starch synthase (SSIII-1), Oryza sativa [Q0J9Z0]

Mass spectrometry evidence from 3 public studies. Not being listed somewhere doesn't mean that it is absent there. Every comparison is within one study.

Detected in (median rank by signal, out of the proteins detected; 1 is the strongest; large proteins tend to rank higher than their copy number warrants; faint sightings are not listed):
- leaf: rank 1800 of 8200 (2 studies, 510 to 3000)
- shoot (Oryza sativa with Rhizoctonia solani): rank 2400 of 4300 (1 study)
- shoot: rank 2400 of 4300 (1 study)